Title: PF3D7_0503900 – Phytanoyl-CoA dioxygenase in Plasmodium falciparum

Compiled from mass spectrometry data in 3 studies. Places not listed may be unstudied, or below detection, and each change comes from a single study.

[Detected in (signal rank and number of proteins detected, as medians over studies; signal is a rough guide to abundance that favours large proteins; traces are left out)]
  cultured cells [rank 2000 of 3900 (2 studies, 1600 to 2400)]
  asexual blood stage (Plasmodium falciparum with Homo sapiens) [rank 2400 of 5900 (1 study)]
  gametocytes [rank 2400 of 4300 (1 study)]